## Man1c1 alpha-1,2-Mannosidase, Mus musculus

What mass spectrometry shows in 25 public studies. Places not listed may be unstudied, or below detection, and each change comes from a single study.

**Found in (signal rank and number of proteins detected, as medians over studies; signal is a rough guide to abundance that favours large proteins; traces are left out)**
  IMG microglial cells [rank 2000 of 7700 (2 studies, 1900 to 2200)]
  cerebrospinal fluid [rank 1000 of 1900 (3 studies, 700 to 1300)]
  cortical astrocytes [rank 2400 of 6500 (1 study)]
  cultured microglia [rank 2800 of 7000 (1 study)]
  preosteoclasts [rank 2600 of 5600 (1 study)]
  pancreatic islets [rank 3100 of 7200 (2 studies, 2300 to 3900)]
  microglia [rank 3000 of 6300 (3 studies, 2300 to 3100)]
  fibroblasts [rank 3400 of 7900 (1 study)]
  NSC-34 cells [rank 3000 of 6300 (1 study)]
  C2C12 cells [rank 3500 of 7200 (1 study)]
  cortical cultures [rank 2900 of 4200 (1 study)]
  podocytes [rank 3800 of 7400 (1 study)]
  N9 microglia [rank 3500 of 6300 (1 study)]
  cardiomyocytes [rank 3500 of 5500 (1 study)]
  somites [rank 4800 of 7800 (1 study)]
  anterior presomitic mesoderm [rank 5000 of 7800 (1 study)]
  gonadal white adipocytes [rank 5100 of 7600 (1 study)]
  BV-2 cells [rank 5300 of 8100 (1 study)]
  posterior presomitic mesoderm [rank 5400 of 7800 (1 study)]
  brain [rank 6200 of 9900 (1 study)]

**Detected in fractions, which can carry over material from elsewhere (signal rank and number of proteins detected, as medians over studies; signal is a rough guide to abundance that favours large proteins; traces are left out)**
  COPI vesicles [rank 85 of 560 (1 study)]

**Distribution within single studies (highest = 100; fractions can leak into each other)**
  microglia 100, cultured microglia 69, BV-2 cells 8

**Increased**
  Ctu1 knockout vs control, both with 50 nM rapamycin, in mouse EPP2 pancreatic cancer cells with doxycycline-induced Cas9: 1.7× (n=5)
  50 nM rapamycin (40 h) vs DMSO in Ctu1 knockout cells, in mouse EPP2 pancreatic cancer cells with doxycycline-induced Cas9: 2.3× (n=5)
  Ndufs4 knockout vs non-targeting control, in allograft tumors of mouse melanoma cells grown in C57BL/6 mice: 1.4× (n=4)

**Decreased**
  LPS (10 ng/ml, 24 h) vs untreated, in bone marrow-derived macrophages differentiated in vitro with M-CSF from C57BL/6J mice: 1.8× (n=4)
  medium from Atg7 knockout adipocytes vs medium from wild type adipocytes, both on high-fat diet, in medium conditioned for 24 h by gonadal white adipose tissue adipocytes from high-fat-diet-fed mice: 1.6× (n=4)
  LPS (24 h) vs untreated, in wild type cells, in immortalized adult-derived mouse microglial (IMG) cells: 2.3× (n=3)
  LPS (24 h) vs untreated, in Kdm5b knockout cells, in immortalized adult-derived mouse microglial (IMG) cells: 2.3× (n=3)
  450 mOsm/l medium vs 350 mOsm/l control, both at 37 °C, in quiescent primary lung fibroblasts from mice, grown to confluence in culture: 1.4× (n=2)

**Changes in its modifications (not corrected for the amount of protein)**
  S159 phosphorylation (Q6NXK9): 32 °C vs 37 °C, both in 350 mOsm/l medium, in quiescent primary lung fibroblasts from mice, grown to confluence in culture: 2.5× higher (n=2)